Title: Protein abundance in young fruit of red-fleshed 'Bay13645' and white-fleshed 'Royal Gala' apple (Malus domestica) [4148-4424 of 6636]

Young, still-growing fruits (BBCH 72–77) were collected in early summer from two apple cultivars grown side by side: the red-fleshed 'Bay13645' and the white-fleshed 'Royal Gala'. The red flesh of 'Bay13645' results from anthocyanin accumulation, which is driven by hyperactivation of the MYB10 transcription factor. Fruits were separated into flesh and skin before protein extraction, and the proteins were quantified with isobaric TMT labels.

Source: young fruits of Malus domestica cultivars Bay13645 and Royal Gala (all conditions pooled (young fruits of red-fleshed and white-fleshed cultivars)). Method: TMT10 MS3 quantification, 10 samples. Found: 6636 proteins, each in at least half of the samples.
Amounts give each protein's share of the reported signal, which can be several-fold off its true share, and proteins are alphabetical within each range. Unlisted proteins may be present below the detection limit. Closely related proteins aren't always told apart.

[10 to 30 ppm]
* ADF, Putative actin depolymerizing factor [Q9SW69]
* C5IGQ5, Flavonoid 3 hydroxylase IIb
* DVH24_000210, Photosystem I reaction center subunit VI [A0A498J570]
* DVH24_000231, DNA-directed RNA polymerase subunit beta [A0A498J3Z1]
* DVH24_000240, VHS domain-containing protein [A0A498J599]
* DVH24_000392, Dehydrin [A0A498J4K0]
* DVH24_000446, Germin-like protein [A0A498J2N8]
* DVH24_000461, Uncharacterized protein [A0A498J4T4]
* DVH24_000470, Uncharacterized protein [A0A498J5Y9]
* DVH24_000483, RRM domain-containing protein [A0A498J3J7]
* DVH24_000715, NAD-dependent epimerase/dehydratase domain-containing protein [A0A498JYS8]
* DVH24_000804, protein-histidine N-methyltransferase [A0A498JXF8]
* DVH24_000824, Xyloglucan endotransglucosylase/hydrolase [A0A498JXH5]
* DVH24_000896, Protein kinase domain-containing protein [A0A498K5Q7]
* DVH24_001055, hydroxyacylglutathione hydrolase [A0A498JZP2]
* DVH24_001069, Rab-GAP TBC domain-containing protein [A0A498K4C7]
* DVH24_001170, Lil3 protein [A0A498K0G8]
* DVH24_001224, Uncharacterized protein [A0A498JYM2]
* DVH24_001304, Histone deacetylase complex subunit SAP18 [A0A498JYV3]
* DVH24_001360, Aminomethyltransferase folate-binding domain-containing protein [A0A498K105]
* DVH24_002443, DEK-C domain-containing protein [A0A498IMH2]
* DVH24_002481, Costars domain-containing protein [A0A498IVG7]
* DVH24_002912, GB1/RHD3-type G domain-containing protein [A0A498K941]
* DVH24_003033, ALOG domain-containing protein [A0A498KAT2]
* DVH24_003036, Bulb-type lectin domain-containing protein [A0A498K6D4]
* DVH24_003315, Prohibitin [A0A498IL78]
* DVH24_003480, SHSP domain-containing protein [A0A498ILY3]
* DVH24_004222, AP-5 complex subunit zeta-1 [A0A498K5P2]
* DVH24_004310, Ubiquitin carboxyl-terminal hydrolase [A0A498K8B6]
* DVH24_004567, L-ascorbate peroxidase [A0A498IHD7]
* DVH24_004761, Threonine dehydratase [A0A498IFU7]
* DVH24_004955, Glycerol-3-phosphate dehydrogenase [A0A498IHQ6]
* DVH24_005287, Uncharacterized protein [A0A498KM61]
* DVH24_005670, Transcription factor CBF/NF-Y/archaeal histone domain-containing protein [A0A498IMZ8]
* DVH24_005756, TRASH domain-containing protein [A0A498IQJ0]
* DVH24_005847, Uncharacterized protein [A0A498IN30]
* DVH24_005853, HMA domain-containing protein [A0A498IKB2]
* DVH24_006026, non-specific serine/threonine protein kinase [A0A498IR76]
* DVH24_006351, AP-4 complex subunit epsilon [A0A498KFC0]
* DVH24_006446, Uncharacterized protein [A0A498KAE4]
* DVH24_006606, Ribosomal protein [A0A498KAV9]
* DVH24_006630, TIR domain-containing protein [A0A498KIZ0]
* DVH24_006822, Multifunctional fusion protein [A0A498J855]
* DVH24_006849, Ubiquitin-fold modifier 1 [A0A498J9T7]
* DVH24_006923, AAA+ ATPase domain-containing protein [A0A498J5P6]
* DVH24_006995, Pectate lyase superfamily protein domain-containing protein [A0A498HFF1]
* DVH24_007105, Leucine-rich repeat-containing N-terminal plant-type domain-containing protein [A0A498HFR3]
* DVH24_007112, Tetratricopeptide repeat protein 38 [A0A498HEF8]
* DVH24_007142, DUF4005 domain-containing protein [A0A498HEI6]
* DVH24_007300, Translin-associated protein X [A0A498HI93]
* DVH24_007637, anthranilate synthase [A0A498HMI6]
* DVH24_007705, Endopeptidase Clp [A0A498HHH9]
* DVH24_008245, Uncharacterized protein [A0A498JL23]
* DVH24_008464, Protein NO VEIN C-terminal domain-containing protein [A0A498JQ31]
* DVH24_008693, Protein kinase domain-containing protein [A0A498JJT3]
* DVH24_008776, aminobutyraldehyde dehydrogenase [A0A498JRR8]
* DVH24_008797, Beta'-coat protein [A0A498JQY2]
* DVH24_009010, Single-stranded DNA-binding protein [A0A498JN90]
* DVH24_009240, DUF1664 domain-containing protein [A0A498INV1]
* DVH24_009243, RING-type E3 ubiquitin transferase [A0A498IJR5]
* DVH24_009452, Acyl-[acyl-carrier-protein] desaturase [A0A498IWF4]
* DVH24_009640, Catalase [A0A498JM32]
* DVH24_009814, GRIP domain-containing protein [A0A498KRW6]
* DVH24_009929, beta-fructofuranosidase [A0A498JUX6]
* DVH24_010574, non-specific serine/threonine protein kinase [A0A498JQL9]
* DVH24_010769, Protein kinase domain-containing protein [A0A498JXD9]
* DVH24_011060, Phloem protein 2 [A0A498JU76]
* DVH24_011516, Large ribosomal subunit protein bL21m [A0A498K1G0]
* DVH24_011600, F-box domain-containing protein [A0A498JVR0]
* DVH24_011647, NAD(P)H dehydrogenase (quinone) [A0A498K0R4]
* DVH24_011689, J domain-containing protein [A0A498K0A0]
* DVH24_012060, Hydroxyproline O-arabinosyltransferase-like domain-containing protein [A0A498HLM1]
* DVH24_012077, Hexosyltransferase [A0A498HU28]
* DVH24_012096, ENTH domain-containing protein [A0A498HR48]
* DVH24_012246, Tr-type G domain-containing protein [A0A498HRJ4]
* DVH24_012563, GPN-loop GTPase 2 [A0A498HPW0]
* DVH24_012612, Uncharacterized protein [A0A498HN33]
* DVH24_012757, Glutathione peroxidase [A0A498HVZ4]
* DVH24_012887, tRNA 4-demethylwyosine synthase (AdoMet-dependent) [A0A498HWB4]
* DVH24_013085, DM2 domain-containing protein [A0A498HW61]
* DVH24_013172, Phosphotransferase [A0A498IPF2]
* DVH24_013285, Phytocyanin domain-containing protein [A0A498HHS3]
* DVH24_013812, Histone-binding protein RBBP4 N-terminal domain-containing protein [A0A498JDK5]
* DVH24_013820, Fatty acid hydroxylase domain-containing protein [A0A498JGS5]
* DVH24_013889, Casein kinase II subunit beta [A0A498JHS6]
* DVH24_014073, Methionine aminopeptidase [A0A498JFB1]
* DVH24_014387, Cytochrome b561 and DOMON domain-containing protein [A0A498IWH9]
* DVH24_014608, C2 domain-containing protein [A0A498KQL1]
* DVH24_014951, K Homology domain-containing protein [A0A498K896]
* DVH24_015055, FACT complex subunit [A0A498K2N3]
* DVH24_015061, Pyrrolidone-carboxylate peptidase [A0A498K8J9]
* DVH24_015154, Uncharacterized protein [A0A498K7C9]
* DVH24_015298, Tryptophan synthase beta chain-like PALP domain-containing protein [A0A498K1A4]
* DVH24_015320, TRUD domain-containing protein [A0A498K373]
* DVH24_015363, K Homology domain-containing protein [A0A498K6V3]
* DVH24_015514, Uncharacterized protein [A0A498HLV5]
* DVH24_015527, Lon protease homolog 2, peroxisomal [A0A498HMX7]
* DVH24_015829, Uncharacterized protein [A0A498JJ80]
* DVH24_015937, Amidohydrolase 3 domain-containing protein [A0A498JEC6]
* DVH24_015938, DNA-directed RNA polymerase subunit [A0A498JKK9]
* DVH24_016628, Protein kinase domain-containing protein [A0A498HQQ6]
* DVH24_016784, serine--tRNA ligase [A0A498HVD9]
* DVH24_016988, Protein DETOXIFICATION [A0A498IUM9]
* DVH24_017305, Mg-protoporphyrin IX chelatase [A0A498IX23]
* DVH24_017563, Uncharacterized protein [A0A498KDN8]
* DVH24_017710, Fe2OG dioxygenase domain-containing protein [A0A498KDN2]
* DVH24_018161, Uncharacterized protein [A0A498KD75]
* DVH24_018162, threonine synthase [A0A498KCQ5]
* DVH24_018169, F-box associated domain-containing protein [A0A498KFG2]
* DVH24_018214, Cysteine proteinase [A0A498KKL8]
* DVH24_018302, glucan endo-1,3-beta-D-glucosidase [A0A498KD40]
* DVH24_018399, GRIP domain-containing protein [A0A498KG43]
* DVH24_018756, Mitochondrial import receptor subunit TOM7-1 [A0A498HQG6]
* DVH24_019061, GED domain-containing protein [A0A498I4Y7]
* DVH24_019099, FCP1 homology domain-containing protein [A0A498I433]
* DVH24_019181, GST N-terminal domain-containing protein [A0A498I5B2]
* DVH24_019231, Uncharacterized protein [A0A498I5F9]
* DVH24_019247, TLDc domain-containing protein [A0A498I0C1]
* DVH24_019294, Trafficking protein particle complex subunit 8 [A0A498HYE3]
* DVH24_019357, UspA domain-containing protein [A0A498I0P2]
* DVH24_019640, Eukaryotic translation initiation factor 3 subunit E [A0A498I3C5]
* DVH24_019720, Angiotensin-converting enzyme 2 [A0A498I3L8]
* DVH24_019736, RRM domain-containing protein [A0A498HZ09]
* DVH24_020269, Protein DETOXIFICATION [A0A498J7V6]
* DVH24_020682, Protein kinase domain-containing protein [A0A498J7A1]
* DVH24_021053, N-acetyltransferase domain-containing protein [A0A498J966]
* DVH24_021294, Exostosin GT47 domain-containing protein [A0A498HV11]
* DVH24_021331, Beta-glucosidase [A0A498JUH2]
* DVH24_021353, NADP-dependent oxidoreductase domain-containing protein [A0A498K2N5]
* DVH24_021592, peptidylprolyl isomerase [A0A498JWN3]
* DVH24_021667, CBS domain-containing protein [A0A498JXE0]
* DVH24_021708, Reticulon-like protein [A0A498JXR2]
* DVH24_021870, Nucleolar complex-associated protein 3 N-terminal domain-containing protein [A0A498IWG4]
* DVH24_021975, Nucleoprotein TPR/MLP1 domain-containing protein [A0A498IYC6]
* DVH24_022299, ADP-ribosylation factor [A0A498KR12]
* DVH24_022314, Uncharacterized protein [A0A498KIR3]
* DVH24_022385, Thylakoid lumenal 17.4 kDa protein, chloroplastic [A0A498KM44]
* DVH24_022612, Fe2OG dioxygenase domain-containing protein [A0A498KL67]
* DVH24_023085, Protein INVOLVED IN DE NOVO 2 [A0A498KPB1]
* DVH24_023210, Peptidase M1 leukotriene A4 hydrolase/aminopeptidase C-terminal domain-containing protein [A0A498KNH9]
* DVH24_023342, Methyltransferase PMT26 [A0A498KQ08]
* DVH24_023452, Protein kinase domain-containing protein [A0A498I002]
* DVH24_023511, H15 domain-containing protein [A0A498I5L9]
* DVH24_023659, phenylalanine--tRNA ligase [A0A498I5M5]
* DVH24_023956, Serine aminopeptidase S33 domain-containing protein [A0A498JKX2]
* DVH24_023967, Peptidase S54 rhomboid domain-containing protein [A0A498JKG3]
* DVH24_023997, PWWP domain-containing protein [A0A498JKJ1]
* DVH24_024035, LisH domain-containing protein [A0A498JM16]
* DVH24_024556, Uncharacterized protein [A0A498JMQ1]
* DVH24_024677, ABC transporter B family member 28 [A0A498JME2]
* DVH24_024985, Sigma 54 modulation/S30EA ribosomal protein C-terminal domain-containing protein [A0A498JPV5]
* DVH24_025063, RRM domain-containing protein [A0A498JHP3]
* DVH24_025069, V-type proton ATPase subunit H [A0A498JK46]
* DVH24_025545, EF-hand domain-containing protein [A0A498HP18]
* DVH24_026059, Cytochrome P450 [A0A498KNP4]
* DVH24_026112, Membrin [A0A498KHV2]
* DVH24_026184, MYB transcription factor [A0A498KH78]
* DVH24_026263, Fe2OG dioxygenase domain-containing protein [A0A498KI52]
* DVH24_026296, Zeaxanthin epoxidase, chloroplastic [A0A498KFN0]
* DVH24_026319, Uncharacterized protein [A0A498KPG7]
* DVH24_026449, Protein phosphatase [A0A498KQ00]
* DVH24_026503, Protein RER1 [A0A498KIT3]
* DVH24_026748, WRKY domain-containing protein [A0A498K480]
* DVH24_026883, MORF/ORRM1/DAG-like MORF domain-containing protein [A0A498IP57]
* DVH24_026974, NAD(P)-binding domain-containing protein [A0A498IPM3]
* DVH24_027205, OTU domain-containing protein [A0A498ILT6]
* DVH24_027317, Endopeptidase Clp [A0A498ILI8]
* DVH24_027351, TMEM205-like domain-containing protein [A0A498IRC0]
* DVH24_028051, Nucleoporin Nup133/Nup155-like N-terminal domain-containing protein [A0A498HC92]
* DVH24_028207, TraB family protein [A0A498HB48]
* DVH24_028581, GPI transamidase component PIG-S [A0A498J0M2]
* DVH24_028787, Structural maintenance of chromosomes protein [A0A498IY80]
* DVH24_029144, Phytocyanin domain-containing protein [A0A498HZS1]
* DVH24_029276, Ras-related protein RHN1-like [A0A498HYA8]
* DVH24_029295, Coatomer subunit beta [A0A498HWP9]
* DVH24_029303, Fibronectin type-III domain-containing protein [A0A498HX93]
* DVH24_029452, cytokinin dehydrogenase [A0A498I006]
* DVH24_029608, Uncharacterized protein [A0A498HZ57]
* DVH24_029627, Uncharacterized protein [A0A498HTY9]
* DVH24_030193, BSD domain-containing protein [A0A498HZR8]
* DVH24_030269, Pentacotripeptide-repeat region of PRORP domain-containing protein [A0A498K2E8]
* DVH24_030287, RNA-binding protein Luc7-like 2 [A0A498K4K5]
* DVH24_030291, glutamine--fructose-6-phosphate transaminase (isomerizing) [A0A498KA94]
* DVH24_030358, Ubiquitin-like domain-containing protein [A0A498K2P7]
* DVH24_030629, Probable ubiquitin carboxyl-terminal hydrolase MINDY-4 [A0A498JW58]
* DVH24_030701, DUF952 domain-containing protein [A0A498HA88]
* DVH24_030963, Serine-threonine/tyrosine-protein kinase catalytic domain-containing protein [A0A498HCZ0]
* DVH24_031191, Dynamin GTPase domain-containing protein [A0A498HBM5]
* DVH24_031232, CobW C-terminal domain-containing protein [A0A498HCX9]
* DVH24_031240, RNA helicase [A0A498HHQ9]
* DVH24_031475, Uncharacterized protein [A0A498HGY6]
* DVH24_031700, GHMP kinase N-terminal domain-containing protein [A0A498J6C6]
* DVH24_031794, 26S proteasome complex subunit SEM1 [A0A498J488]
* DVH24_031822, Ferredoxin-thioredoxin reductase catalytic chain, chloroplastic [A0A498J472]
* DVH24_032287, Xyloglucan endotransglucosylase/hydrolase [C0IRH8]
* DVH24_032509, GBF-interacting protein 1 N-terminal domain-containing protein [A0A498J8F8]
* DVH24_032815, Uncharacterized protein [A0A498ISV4]
* DVH24_032952, Uncharacterized protein [A0A498IM98]
* DVH24_032965, Uncharacterized protein [A0A498ITB0]
* DVH24_033074, PHD finger protein ALFIN-LIKE [A0A498J911]
* DVH24_033085, RRM domain-containing protein [A0A498J8T1]
* DVH24_033189, Aminomethyltransferase folate-binding domain-containing protein [A0A498JEQ6]
* DVH24_033250, Uncharacterized protein [A0A498JE75]
* DVH24_033315, Fibronectin type III-like domain-containing protein [A0A498J9G1]
* DVH24_033332, B30.2/SPRY domain-containing protein [A0A498JBC5]
* DVH24_033369, Uncharacterized protein [A0A498JF60]
* DVH24_033586, Protein CutA, chloroplastic [A0A498JB40]
* DVH24_033748, GRIP domain-containing protein [A0A498HNA7]
* DVH24_033840, Chlorophyll a-b binding protein, chloroplastic [A0A498HQT1]
* DVH24_034073, peptidyl-tRNA hydrolase [A0A498KPJ2]
* DVH24_034074, Ribosomal protein L17 [A0A498KPE0]
* DVH24_034274, Leucine-rich repeat-containing N-terminal plant-type domain-containing protein [A0A498IZ35]
* DVH24_034317, Uncharacterized protein [A0A498IYJ2]
* DVH24_034354, 40S ribosomal protein S29 [A0A498IZC1]
* DVH24_034439, Aminoacyl-transfer RNA synthetases class-II family profile domain-containing protein [A0A498IVZ7]
* DVH24_034474, Glycosyltransferase [A0A498IZP7]
* DVH24_034699, homoserine kinase [A0A498IWM1]
* DVH24_034733, Histone deacetylase [A0A498J1X8]
* DVH24_034942, Iron-sulfur cluster biosynthesis family protein [A0A498IJ70]
* DVH24_035055, AAA+ ATPase domain-containing protein [A0A498IHJ0]
* DVH24_035305, Methyltransferase domain-containing protein [A0A498JB06]
* DVH24_035382, Serine hydroxymethyltransferase [A0A498J4T0]
* DVH24_035394, Gnk2-homologous domain-containing protein [A0A498J561]
* DVH24_035449, Sucrose synthase [A0A498J7C2]
* DVH24_035559, Pectate lyase superfamily protein domain-containing protein [A0A498J7M0]
* DVH24_035685, Uncharacterized protein [A0A498JQ30]
* DVH24_035712, RRM domain-containing protein [A0A498JT95]
* DVH24_035730, Signal recognition particle receptor subunit beta [A0A498JU46]
* DVH24_035984, Flavin-containing monooxygenase [A0A498JQJ1]
* DVH24_036253, DUF538 domain-containing protein [A0A498IIM9]
* DVH24_036312, Saposin B-type domain-containing protein [A0A498IKI8]
* DVH24_036330, Non-specific lipid-transfer protein [A0A498IG12]
* DVH24_037020, DUF4336 domain-containing protein [A0A498HCP8]
* DVH24_037295, Uncharacterized protein [A0A498HK39]
* DVH24_037320, Golgin candidate 6 [A0A498HDL0]
* DVH24_037334, VWFA domain-containing protein [A0A498HFS7]
* DVH24_037473, Sialyltransferase like protein [A0A498HFA4]
* DVH24_037793, Uncharacterized protein [A0A498K2T0]
* DVH24_037982, V-type proton ATPase subunit S1/VOA1 transmembrane domain-containing protein [A0A498K8G1]
* DVH24_038504, HP domain-containing protein [A0A498K7K7]
* DVH24_038515, Thylakoid soluble phosphoprotein TSP9 [A0A498K9Q2]
* DVH24_038576, TIR domain-containing protein [A0A498KFG1]
* DVH24_038832, Isovaleryl-CoA dehydrogenase, mitochondrial [A0A498KAQ4]
* DVH24_038983, AP-2 complex subunit alpha [A0A498K8V1]
* DVH24_039023, peptidylprolyl isomerase [A0A498K8Z2]
* DVH24_039142, phosphoribosylglycinamide formyltransferase 1 [A0A498KBH1]
* DVH24_039625, Glycosyl transferase family 3 domain-containing protein [A0A498I652]
* DVH24_039729, CBBY-like protein [A0A498I1S8]
* DVH24_039790, CBS domain-containing protein [A0A498I4J5]
* DVH24_039940, 50S ribosomal protein L11, chloroplastic [A0A498I4Z4]
* DVH24_039947, Subtilisin-like protease fibronectin type-III domain-containing protein [A0A498I341]
* DVH24_039948, Peptidase S8/S53 domain-containing protein [A0A498I7N2]
* DVH24_040053, AAA+ ATPase domain-containing protein [A0A498I784]
* DVH24_040194, FAD synthase [A0A498IAP0]
* DVH24_040343, AAA+ ATPase domain-containing protein [A0A498I6Y4]
* DVH24_040471, Dihydrolipoamide acetyltransferase component of pyruvate dehydrogenase complex [A0A498IAT2]
* DVH24_040705, RING-CH-type domain-containing protein [A0A498I749]
* DVH24_040807, RNA helicase [A0A498I934]
* DVH24_041257, Cas1p 10 TM acyl transferase domain-containing protein [A0A498IAB1]
* DVH24_041342, CTLH domain-containing protein [A0A498IDN6]
* DVH24_041502, CNNM transmembrane domain-containing protein [A0A498IE34]
* DVH24_041505, Uncharacterized protein [A0A498I9C3]
* DVH24_041640, Fe2OG dioxygenase domain-containing protein [A0A498ISJ5]
* DVH24_041792, Uncharacterized protein [A0A498IS54]
* DVH24_041886, RRM domain-containing protein [A0A498INK4]
* DVH24_042114, O-fucosyltransferase family protein [A0A498IPR9]
* DVH24_042460, SH3 domain-containing protein [A0A498IY69]
* GATA, Glutamyl-tRNA(Gln) amidotransferase subunit A, chloroplastic/mitochondrial [A0A498J432]
* GATB, Glutamyl-tRNA(Gln) amidotransferase subunit B, chloroplastic/mitochondrial [A0A498HR18]
* MAN3, mannan endo-1,4-beta-mannosidase [C7A7X9]
* MdCUL1A, Cullin 1-like protein A [A0A060PJX1]
* MPK1, Mitogen-activated protein kinase [D1MFM1]
* NPF6.17, Nitrate transporter 1/peptide transporter family protein [A0A3G5BLX8]
* OPR2, 12-oxophytodienoate reductase [A0AB38ZMN3]
* Q5I6M4, NAD-dependent sorbitol dehydrogenase
* rpl20, 50S ribosomal protein L20 [A0A7U3HYP8]
* YTP10, YTH domain-containing family protein [X2FL69]